## Irf9 (Interferon regulatory factor 9), Rattus norvegicus

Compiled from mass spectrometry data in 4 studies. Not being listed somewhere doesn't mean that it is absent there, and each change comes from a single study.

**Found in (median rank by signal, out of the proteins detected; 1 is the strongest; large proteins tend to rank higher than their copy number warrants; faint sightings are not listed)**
• NR8383 cells	#3300 of 6000 (1 study)
• cardiomyocytes	#3500 of 5500 (1 study)
• neurointermediate lobe of pituitary	#5200 of 7800 (1 study)

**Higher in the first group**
• hippocampus of 8.5-month-old male rats | NHE6 knockout vs wild type | 1.3× (n=7)